## tric-1B.1 (Trimeric intracellular cation channel type 1B.1), Caenorhabditis elegans

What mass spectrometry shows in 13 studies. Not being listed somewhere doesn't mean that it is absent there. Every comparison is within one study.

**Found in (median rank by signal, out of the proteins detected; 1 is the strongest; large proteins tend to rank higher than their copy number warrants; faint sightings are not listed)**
L4 larva — #1200 of 6000 (1 study)
dauer larva — #1600 of 3100 (1 study)
whole organism — #2100 of 3800 (3 studies, 1400 to 2500)
whole animal — #2500 of 5500 (2 studies, 2000 to 3100)
young adult — #2500 of 5200 (2 studies, 2200 to 2800)
whole body — #2800 of 5100 (4 studies, 1000 to 3500)

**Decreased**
L3 larvae (exiting dauer) vs dauer larvae — whole daf-2(e1370) mutant Caenorhabditis elegans larvae — 5.1-fold (n=3)

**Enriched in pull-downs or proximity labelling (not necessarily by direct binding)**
SUTU-7::TurboID pull-down in maco-1 mutant vs SEC-61.B TurboID control — streptavidin pull-downs of biotinylated proteins from whole L4/young adult Caenorhabditis elegans MP3 strain — 3.5-fold (n=3)